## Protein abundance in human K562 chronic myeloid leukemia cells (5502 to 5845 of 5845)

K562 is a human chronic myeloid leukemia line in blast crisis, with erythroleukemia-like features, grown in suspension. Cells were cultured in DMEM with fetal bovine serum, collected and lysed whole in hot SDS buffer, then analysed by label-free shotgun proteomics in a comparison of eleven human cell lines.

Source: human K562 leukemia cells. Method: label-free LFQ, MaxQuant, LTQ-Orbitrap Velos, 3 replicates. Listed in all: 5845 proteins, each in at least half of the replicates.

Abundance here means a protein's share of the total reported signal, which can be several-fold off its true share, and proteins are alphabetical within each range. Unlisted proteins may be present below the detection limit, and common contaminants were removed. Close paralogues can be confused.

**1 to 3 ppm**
gene_name,protein
AAMDC,Mth938 domain-containing protein
ABCD1,ATP-binding cassette sub-family D member 1
ACAD8,"Isobutyryl-CoA dehydrogenase, mitochondrial"
ACSM2B,"Acyl-coenzyme A synthetase ACSM2B, mitochondrial"
ACTR3B,Actin-related protein 3B
ADGRG6,Adhesion G-protein coupled receptor G6
ADNP2,Activity-dependent neuroprotector homeobox protein 2
AJUBA,LIM domain-containing protein ajuba
ALDH1L2,Mitochondrial 10-formyltetrahydrofolate dehydrogenase
ALKBH1,Nucleic acid dioxygenase ALKBH1
ANK2,Ankyrin-2
AP1G2,AP-1 complex subunit gamma-like 2
AP1S2,AP-1 complex subunit sigma-2
AP4B1,AP-4 complex subunit beta-1
AP4S1,AP-4 complex subunit sigma-1
APOBEC3G,DNA dC->dU-editing enzyme APOBEC-3G
ARGLU1,Arginine and glutamate-rich protein 1
ARL14EP,ARL14 effector protein
ASAP2,"Arf-GAP with SH3 domain, ANK repeat and PH domain-containing protein 2"
ATP1A3,Sodium/potassium-transporting ATPase subunit alpha-3
ATP5IF1,"ATPase inhibitor, mitochondrial"
ATP9B,Probable phospholipid-transporting ATPase IIB
AUH,"Methylglutaconyl-CoA hydratase, mitochondrial"
AXL,Tyrosine-protein kinase receptor UFO
B3GALT6,"Beta-1,3-galactosyltransferase 6"
B3GAT3,Galactosylgalactosylxylosylprotein 3-beta-glucuronosyltransferase 3
B4DJJ3,cDNA FLJ52307
B4GAT1,"Beta-1,4-glucuronyltransferase 1"
BCL7A,B-cell CLL/lymphoma 7 protein family member A
BDH2,Dehydrogenase/reductase SDR family member 6
BICC1,Protein bicaudal C homolog 1
BIN3,Bridging integrator 3
BLOC1S3,Biogenesis of lysosome-related organelles complex 1 subunit 3
BRPF3,Bromodomain and PHD finger-containing protein 3
BUB1,Mitotic checkpoint serine/threonine-protein kinase BUB1
C1GALT1C1,C1GALT1-specific chaperone 1
CAB39L,Calcium-binding protein 39-like
CAMSAP2,Calmodulin-regulated spectrin-associated protein 2
CARD6,Caspase recruitment domain-containing protein 6
CASP7,Caspase-7
CCND3,G1/S-specific cyclin-D3
CD70,CD70 antigen
CDS2,Phosphatidate cytidylyltransferase 2
CHCHD1,Small ribosomal subunit protein mS37
CHST11,Carbohydrate sulfotransferase 11
CHST14,Carbohydrate sulfotransferase 14
CLGN,Calmegin
CLIC3,Chloride intracellular channel protein 3
CLIP2,CAP-Gly domain-containing linker protein 2
CLK1,Dual specificity protein kinase CLK1
CMPK2,"UMP-CMP kinase 2, mitochondrial"
COBLL1,Cordon-bleu protein-like 1
COLGALT2,Procollagen galactosyltransferase 2
COX14,Cytochrome c oxidase assembly protein COX14
CRYBG1,Beta/gamma crystallin domain-containing protein 1
CTDNEP1,CTD nuclear envelope phosphatase 1
CTSS,Cathepsin S
CYFIP2,Cytoplasmic FMR1-interacting protein 2
CYTH3,Cytohesin-3
DCBLD2,"Discoidin, CUB and LCCL domain-containing protein 2"
DDA1,DET1- and DDB1-associated protein 1
DDX19B,ATP-dependent RNA helicase DDX19B
DDX60,Probable ATP-dependent RNA helicase DDX60
DECR2,"Peroxisomal 2,4-dienoyl-CoA reductase [(3E)-enoyl-CoA-producing]"
DENND6A,Protein DENND6A
DGLUCY,"D-glutamate cyclase, mitochondrial"
DMAC2L,"ATP synthase subunit s, mitochondrial"
DTNB,Dystrobrevin beta
DUSP23,Dual specificity protein phosphatase 23
EDEM1,ER degradation-enhancing alpha-mannosidase-like protein 1
EDRF1,Erythroid differentiation-related factor 1
EEIG2,EEIG family member 2
EIF2AK1,Eukaryotic translation initiation factor 2-alpha kinase 1
EML1,Echinoderm microtubule-associated protein-like 1
EMP3,Epithelial membrane protein 3
ENTPD5,Nucleoside diphosphate phosphatase ENTPD5
EPG5,Ectopic P granules protein 5 homolog
EPS8L2,Epidermal growth factor receptor kinase substrate 8-like protein 2
ERO1B,ERO1-like protein beta
EVI5,Ecotropic viral integration site 5 protein homolog
EXOC6B,Exocyst complex component 6B
FADD,FAS-associated death domain protein
FAIM,Fas apoptotic inhibitory molecule 1
FAM120C,Constitutive coactivator of PPAR-gamma-like protein 2
FBXL6,F-box/LRR-repeat protein 6
FEM1B,Protein fem-1 homolog B
FERRY3,Ferry endosomal RAB5 effector complex subunit 3
FMNL2,Formin-like protein 2
FOXO3,Forkhead box protein O3
GABARAPL1,Gamma-aminobutyric acid receptor-associated protein-like 1
GALC,Galactocerebrosidase
GATAD1,GATA zinc finger domain-containing protein 1
GDAP1,Ganglioside-induced differentiation-associated protein 1
GDF15,Growth/differentiation factor 15
GEMIN2,Gem-associated protein 2
GGT1/GGT3P,Glutathione hydrolase 1 proenzyme
GM2A,Ganglioside GM2 activator
GMIP,GEM-interacting protein
GNA12,Guanine nucleotide-binding protein subunit alpha-12
GON4L,GON-4-like protein
GRAMD1A,Protein Aster-A
GREB1,Protein GREB1
GRHL2,Grainyhead-like protein 2 homolog
GRK3,G protein-coupled receptor kinase 3
GRPEL2,"GrpE protein homolog 2, mitochondrial"
GSTM2,Glutathione S-transferase Mu 2
HAUS5,HAUS augmin-like complex subunit 5
HCFC2,Host cell factor 2
HID1,Protein HID1
HIKESHI,Protein Hikeshi
HLA-E,"HLA class I histocompatibility antigen, alpha chain E"
HOMER3,Homer protein homolog 3
HRAS,GTPase HRas
HUS1,Checkpoint protein HUS1
IAH1,Isoamyl acetate-hydrolyzing esterase 1 homolog
ICMT,Protein-S-isoprenylcysteine O-methyltransferase
IFT140,Intraflagellar transport protein 140 homolog
IFT27,Intraflagellar transport protein 27 homolog
IFT70A/IFT70B,Intraflagellar transport protein 70A
IFT81,Intraflagellar transport protein 81 homolog
IGF1R,Insulin-like growth factor 1 receptor
INO80,Chromatin-remodeling ATPase INO80
INPP1,Inositol polyphosphate 1-phosphatase
ITGA1,Integrin alpha-1
ITGA6,Integrin alpha-6
JUN,Transcription factor Jun
KANK2,KN motif and ankyrin repeat domain-containing protein 2
KDM5B,Lysine-specific demethylase 5B
KIAA0319L,Dyslexia-associated protein KIAA0319-like protein
KIAA0930,Uncharacterized protein KIAA0930
KIFC3,Kinesin-like protein KIFC3
KRIT1,Krev interaction trapped protein 1
LAMB2,Laminin subunit beta-2
LBH,Protein LBH
LMCD1,LIM and cysteine-rich domains protein 1
LMF2,Lipase maturation factor 2
LPIN3,Phosphatidate phosphatase LPIN3
LRRC42,Leucine-rich repeat-containing protein 42
LXN,Latexin
MAFF,Transcription factor MafF
MAGI3,"Membrane-associated guanylate kinase, WW and PDZ domain-containing protein 3"
MANEA,"Glycoprotein endo-alpha-1,2-mannosidase"
MAP3K1,Mitogen-activated protein kinase kinase kinase 1
MAP3K6,Mitogen-activated protein kinase kinase kinase 6
MAP9,Microtubule-associated protein 9
MBOAT2,Membrane-bound glycerophospholipid O-acyltransferase 2
MCM8,DNA helicase MCM8
MEAF6,Chromatin modification-related protein MEAF6
MED13,Mediator of RNA polymerase II transcription subunit 13
MED6,Mediator of RNA polymerase II transcription subunit 6
MEIS2,Homeobox protein Meis2
METTL26,Methyltransferase-like 26
MFSD5,Molybdate-anion transporter
MGAT5,"Alpha-1,6-mannosylglycoprotein 6-beta-N-acetylglucosaminyltransferase A"
MICU1,"Calcium uptake protein 1, mitochondrial"
MIER2,Mesoderm induction early response protein 2
MIGA2,Mitoguardin 2
MMAA,"Methylmalonic aciduria type A protein, mitochondrial"
MNT,Max-binding protein MNT
MRPS12,Small ribosomal subunit protein uS12m
MTARC1,Mitochondrial amidoxime-reducing component 1
MTFMT,"Methionyl-tRNA formyltransferase, mitochondrial"
MTFR1,Mitochondrial fission regulator 1
MTRF1L,"Peptide chain release factor 1-like, mitochondrial"
MYL1,"Myosin light chain 1/3, skeletal muscle isoform"
NCAM1,Neural cell adhesion molecule 1
NCKIPSD,NCK-interacting protein with SH3 domain
NDUFAF5,"Arginine-hydroxylase NDUFAF5, mitochondrial"
NRP1,Neuropilin-1
NSUN6,tRNA (cytosine(72)-C(5))-methyltransferase NSUN6
NUDT12,NAD-capped RNA hydrolase NUDT12
NUFIP1,FMR1-interacting protein NUFIP1
NXN,Nucleoredoxin
OAS3,2'-5'-oligoadenylate synthase 3
OIP5,Protein Mis18-beta
PACSIN1,Protein kinase C and casein kinase substrate in neurons protein 1
PALMD,Palmdelphin
PANK1,Pantothenate kinase 1
PCGF5,Polycomb group RING finger protein 5
PCSK9,Proprotein convertase subtilisin/kexin type 9
PDE3B,"cGMP-inhibited 3',5'-cyclic phosphodiesterase 3B"
PDP1,"[Pyruvate dehydrogenase [acetyl-transferring]]-phosphatase 1, mitochondrial"
PFKFB4,"6-phosphofructo-2-kinase/fructose-2,6-bisphosphatase 4"
PHAF1,Phagosome assembly factor 1
PHYH,"Phytanoyl-CoA dioxygenase, peroxisomal"
PIK3C2B,Phosphatidylinositol 4-phosphate 3-kinase C2 domain-containing subunit beta
PLA2G15,Lysosomal phospholipase A and acyltransferase
PMF1,Polyamine-modulated factor 1
PMM1,Phosphomannomutase 1
PRADC1,Protease-associated domain-containing protein 1
PRAF2,PRA1 family protein 2
PRKACB,cAMP-dependent protein kinase catalytic subunit beta
PRKAR1B,cAMP-dependent protein kinase type I-beta regulatory subunit
PRKD3,Serine/threonine-protein kinase D3
PRMT9,Protein arginine N-methyltransferase 9
PRSS21,Testisin
PSD3,PH and SEC7 domain-containing protein 3
PSMB9,Proteasome subunit beta type-9
PTPN14,Tyrosine-protein phosphatase non-receptor type 14
PTPRG,Receptor-type tyrosine-protein phosphatase gamma
PTPRK,Receptor-type tyrosine-protein phosphatase kappa
RAB34,Ras-related protein Rab-34
RADX,RPA-related protein RADX
RAP2C,Ras-related protein Rap-2c
RAPGEF2,Rap guanine nucleotide exchange factor 2
RAVER2,Ribonucleoprotein PTB-binding 2
RBM20,RNA-binding protein 20
RCE1,CAAX prenyl protease 2
RETREG3,Reticulophagy regulator 3
RFX5,DNA-binding protein RFX5
RIGI,Antiviral innate immune response receptor RIG-I
RMI1,RecQ-mediated genome instability protein 1
RNF168,E3 ubiquitin-protein ligase RNF168
RPS4Y1,"Small ribosomal subunit protein eS4, Y isoform 1"
RUFY2,RUN and FYVE domain-containing protein 2
RUNX1,Runt-related transcription factor 1
SAMD1,Sterile alpha motif domain-containing protein 1
SAMD9L,Sterile alpha motif domain-containing protein 9-like
SAP130,Histone deacetylase complex subunit SAP130
SATB1,DNA-binding protein SATB1
SDR39U1,Epimerase family protein SDR39U1
SEMA7A,Semaphorin-7A
SH2D4A,SH2 domain-containing protein 4A
SLC38A1,Sodium-coupled neutral amino acid symporter 1
SLC6A14,Sodium- and chloride-dependent neutral and basic amino acid transporter B(0+)
SMCR8,Guanine nucleotide exchange protein SMCR8
SMPD1,Sphingomyelin phosphodiesterase
SMPDL3B,Acid sphingomyelinase-like phosphodiesterase 3b
SMUG1,Single-strand selective monofunctional uracil DNA glycosylase
SNAP47,Synaptosomal-associated protein 47
SNX33,Sorting nexin-33
SPIRE1,Protein spire homolog 1
SRCIN1,SRC kinase signaling inhibitor 1
SSNA1,Microtubule nucleation factor SSNA1
STARD10,START domain-containing protein 10
STBD1,Starch-binding domain-containing protein 1
SURF1,Surfeit locus protein 1
SVIL,Supervillin
SYTL2,Synaptotagmin-like protein 2
TAB2,TGF-beta-activated kinase 1 and MAP3K7-binding protein 2
TANC1,Protein TANC1
TAPBP,Tapasin
TCEAL4,Transcription elongation factor A protein-like 4
TCF12,Transcription factor 12
TDP1,Tyrosyl-DNA phosphodiesterase 1
TFAP2A,Transcription factor AP-2-alpha
TFAP2C,Transcription factor AP-2 gamma
TFPI,Tissue factor pathway inhibitor
TGFB1I1,Transforming growth factor beta-1-induced transcript 1 protein
TGFB2,Transforming growth factor beta-2 proprotein
THTPA,Thiamine-triphosphatase
TIGAR,"Fructose-2,6-bisphosphatase TIGAR"
TMEM120A,Transmembrane protein 120A
TMEM263,Transmembrane protein 263
TMEM50B,Transmembrane protein 50B
TMPPE,Transmembrane protein with metallophosphoesterase domain
TOM1L2,TOM1-like protein 2
TRAPPC5,Trafficking protein particle complex subunit 5
TRIM29,Tripartite motif-containing protein 29
TRMT13,tRNA:m(4)X modification enzyme TRM13 homolog
TRPC4AP,Short transient receptor potential channel 4-associated protein
TSTD2,Thiosulfate sulfurtransferase/rhodanese-like domain-containing protein 2
TTC13,Tetratricopeptide repeat protein 13
TTC28,Tetratricopeptide repeat protein 28
TUBGCP5,Gamma-tubulin complex component 5
TULP3,Tubby-related protein 3
UBASH3B,Ubiquitin-associated and SH3 domain-containing protein B
UGCG,Ceramide glucosyltransferase
UGT2B17/UGT2B15,UDP-glucuronosyltransferase 2B17
UNC93B1,Protein unc-93 homolog B1
UXS1,UDP-glucuronic acid decarboxylase 1
VAV3,Guanine nucleotide exchange factor VAV3
VEZT,Vezatin
WDR20,WD repeat-containing protein 20
WDR45,WD repeat domain phosphoinositide-interacting protein 4
WHR1,Winged helix repair factor 1
WWC1,Protein KIBRA
WWOX,WW domain-containing oxidoreductase
XXYLT1,Xyloside xylosyltransferase 1
YBEY,Endoribonuclease YbeY
ZBTB10,Zinc finger and BTB domain-containing protein 10
ZBTB33,Transcriptional regulator Kaiso
ZDHHC17,Palmitoyltransferase ZDHHC17
ZHX2,Zinc fingers and homeoboxes protein 2
ZNF121,Zinc finger protein 121
ZNF24,Zinc finger protein 24
ZRSR2,U2 small nuclear ribonucleoprotein auxiliary factor 35 kDa subunit-related protein 2
ZSWIM8,Zinc finger SWIM domain-containing protein 8

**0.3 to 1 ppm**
gene,name
ANXA9,Annexin A9
AP1S3,AP-1 complex subunit sigma-3
AP3M2,AP-3 complex subunit mu-2
APOBEC3F,DNA dC->dU-editing enzyme APOBEC-3F
ARHGAP21,Rho GTPase-activating protein 21
ARHGAP25,Rho GTPase-activating protein 25
ARMC9,LisH domain-containing protein ARMC9
C4BPA,C4b-binding protein alpha chain
CD109,CD109 antigen
CDKN2AIPNL,CDKN2AIP N-terminal-like protein
CUEDC1,CUE domain-containing protein 1
CYHR1,Cysteine and histidine-rich protein 1
CYLD,Ubiquitin carboxyl-terminal hydrolase CYLD
DENND2B,DENN domain-containing protein 2B
EIF2AK3,Eukaryotic translation initiation factor 2-alpha kinase 3
FGFR4,Fibroblast growth factor receptor 4
FHIP1B,FHF complex subunit HOOK-interacting protein 1B
GDA,Guanine deaminase
GGNBP2,Gametogenetin-binding protein 2
GNPTG,N-acetylglucosamine-1-phosphotransferase subunit gamma
HACD2,Very-long-chain (3R)-3-hydroxyacyl-CoA dehydratase 2
HERC5,E3 ISG15--protein ligase HERC5
JADE3,Protein Jade-3
LPGAT1,Acyl-CoA:lysophosphatidylglycerol acyltransferase 1
LRP8,Low-density lipoprotein receptor-related protein 8
MAPDA,N6-Methyl-AMP deaminase
MRC2,C-type mannose receptor 2
MST1R,Macrophage-stimulating protein receptor
MUC1,Mucin-1
MX1,Interferon-induced GTP-binding protein Mx1
P4HTM,Transmembrane prolyl 4-hydroxylase
PASK,PAS domain-containing serine/threonine-protein kinase
PRKAB2,5'-AMP-activated protein kinase subunit beta-2
RAB4B,Ras-related protein Rab-4B
RAD9A,Cell cycle checkpoint control protein RAD9A
RAP1GAP2,Rap1 GTPase-activating protein 2
RBCK1,RanBP-type and C3HC4-type zinc finger-containing protein 1
RBL2,Retinoblastoma-like protein 2
RHBDF2,Inactive rhomboid protein 2
SARM1,NAD(+) hydrolase SARM1
SERPINB5,Serpin B5
SLC38A10,Solute carrier family 38 member 10
SMG9,Nonsense-mediated mRNA decay factor SMG9
SPRY4,Protein sprouty homolog 4
STEAP4,Metalloreductase STEAP4
SUFU,Suppressor of fused homolog
TPBG,Trophoblast glycoprotein
TRIM47,E3 ubiquitin-protein ligase TRIM47
UBE2J1,Ubiquitin-conjugating enzyme E2 J1
UPF3A,Regulator of nonsense transcripts 3A
XRCC3,DNA repair protein XRCC3
YY2,Transcription factor YY2
ZDHHC13,Palmitoyltransferase ZDHHC13
ZMYND11,Zinc finger MYND domain-containing protein 11
ZNF616,Zinc finger protein 616

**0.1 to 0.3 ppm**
gene_name,name
SLC1A3,Excitatory amino acid transporter 1